LSM4 LSM complex subunit LSM4 in Saccharomyces cerevisiae [P40070]

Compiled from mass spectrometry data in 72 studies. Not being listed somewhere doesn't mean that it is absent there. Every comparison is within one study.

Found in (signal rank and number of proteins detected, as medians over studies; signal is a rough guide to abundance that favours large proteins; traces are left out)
cultured cells [no. 1200 of 3300 (65 studies, middle half 930 to 1400)]
meiotic cells [no. 1400 of 2600 (1 study)]
colonies [no. 1500 of 2500 (1 study)]

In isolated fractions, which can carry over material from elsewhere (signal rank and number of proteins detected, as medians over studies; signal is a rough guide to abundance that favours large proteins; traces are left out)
cultured cells, 12,000 g pellet [no. 730 of 3600 (1 study)]
cultured cells, 6,000 g pellet [no. 780 of 4000 (1 study)]
cultured cells, 1,000 g pellet [no. 800 of 3900 (1 study)]
cultured cells, 3,000 g pellet [no. 850 of 3900 (1 study)]
cultured cells, 78,000 g pellet [no. 760 of 2800 (1 study)]
cultured cells, 24,000 g pellet [no. 900 of 3400 (1 study)]
cultured cells, nucleus [no. 970 of 3300 (1 study)]
cultured cells, mitochondria [no. 1100 of 4100 (1 study)]

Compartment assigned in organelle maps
cytosol [yeast cells]

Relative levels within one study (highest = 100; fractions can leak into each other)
fractions of cultured cells: 1,000 g pellet 100, 6,000 g pellet 97, 3,000 g pellet 97, 12,000 g pellet 81, down to cytosol 25

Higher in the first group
BY4741 yeast cells | NatB catalytic subunit (naa20) knockout vs wild type, both in synthetic complete medium at 30 °C | 1.8× (n=4)
Saccharomyces cerevisiae cells | 42 °C for 60 min vs 25 °C, wild type | 2× (n=3)

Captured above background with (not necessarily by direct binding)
TAP-tag purifications from Saccharomyces cerevisiae cells vs total protein extract of Saccharomyces cerevisiae cells | Dhh1-TAP pull-down vs total extract | 2400× (n=3)
TAP-tag purifications from Saccharomyces cerevisiae cells vs total protein extract of Saccharomyces cerevisiae cells | Lsm1-TAP pull-down vs total extract | 4300× (n=3)
TAP-tag purifications from Saccharomyces cerevisiae cells vs total protein extract of Saccharomyces cerevisiae cells | Lsm7-TAP pull-down vs total extract | 2900× (n=3)
TAP-tag purifications from Saccharomyces cerevisiae cells vs total protein extract of Saccharomyces cerevisiae cells | Pat1-TAP pull-down vs total extract | 1600× (n=3)
Saccharomyces cerevisiae eIF2A-TAP strain with catalytic-dead Xrn1 (D206A), grown in YPGlu medium | eIF2A-TAP pull-down vs total lysate input | 3.8× (n=6)

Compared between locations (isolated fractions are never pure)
Saccharomyces cerevisiae cells expressing Elo3 bait grown in SCD complete medium | Elo3-isolated ER membranes vs whole cell lysate | 15× lower (n=3)
Saccharomyces cerevisiae cells expressing Rtn1 bait grown in SCD complete medium | Rtn1-isolated ER membranes vs whole cell lysate | 19× lower (n=3)

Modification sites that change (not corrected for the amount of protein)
S138 phosphorylation (P40070): Saccharomyces cerevisiae wild-type cells grown in synthetic dextrose complete medium | nitrogen starvation vs exponential growth, wild type | 7.1× lower (n=6)